## Caenorhabditis elegans NADH dehydrogenase [ubiquinone] 1 alpha subcomplex subunit 8 (ndua-8) [Q9BL03]

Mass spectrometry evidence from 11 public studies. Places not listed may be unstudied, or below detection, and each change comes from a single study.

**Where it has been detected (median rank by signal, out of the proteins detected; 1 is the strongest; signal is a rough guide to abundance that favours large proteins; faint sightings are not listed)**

  whole organism [rank 620 of 4300 (4 studies, 280 to 3300)]
  L4 larva [rank 420 of 1700 (1 study)]
  intestine [rank 600 of 2200 (1 study)]
  whole body [rank 970 of 3200 (2 studies, 610 to 1300)]
  whole animal [rank 1500 of 4700 (2 studies, 530 to 2500)]

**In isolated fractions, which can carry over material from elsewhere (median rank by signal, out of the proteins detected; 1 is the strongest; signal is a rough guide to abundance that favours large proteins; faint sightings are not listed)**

  whole animal, polysomes [rank 170 of 2900 (1 study)]
  whole animal, insoluble fraction [rank 1000 of 3900 (1 study)]